## Ptp99A (Tyrosine-protein phosphatase 99A), Drosophila melanogaster

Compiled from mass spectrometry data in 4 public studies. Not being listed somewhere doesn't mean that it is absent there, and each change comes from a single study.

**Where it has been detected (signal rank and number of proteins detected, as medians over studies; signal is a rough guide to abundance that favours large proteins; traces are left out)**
  prepupa	#980 of 6900 (1 study)
  head	#1800 of 5800 (2 studies, 1500 to 2100)

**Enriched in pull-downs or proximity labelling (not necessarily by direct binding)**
  detour:GFP pull-down vs GFP alone, in anti-GFP pull-downs from Drosophila S2 cells vs anti-GFP pull-downs from Drosophila S2 cells expressing GFP: quantified only in detour:GFP (n=3)